## SERBP1 – Testis cDNA clone: QtsA-10375, similar to human PAI-1 mRNA-binding protein (PAI-RBP1) in Macaca fascicularis [A0A7N9CX01]

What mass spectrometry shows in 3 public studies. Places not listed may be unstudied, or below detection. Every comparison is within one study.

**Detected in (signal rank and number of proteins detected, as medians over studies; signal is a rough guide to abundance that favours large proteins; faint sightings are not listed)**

  cerebral cortex	rank 820 of 5300 (1 study)
  spinal cord	rank 1000 of 5200 (1 study)
  liver	rank 2200 of 4300 (1 study)

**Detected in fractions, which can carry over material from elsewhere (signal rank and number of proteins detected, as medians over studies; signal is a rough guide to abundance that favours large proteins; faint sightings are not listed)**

  cerebral cortex, synaptosomes	rank 1200 of 7900 (1 study)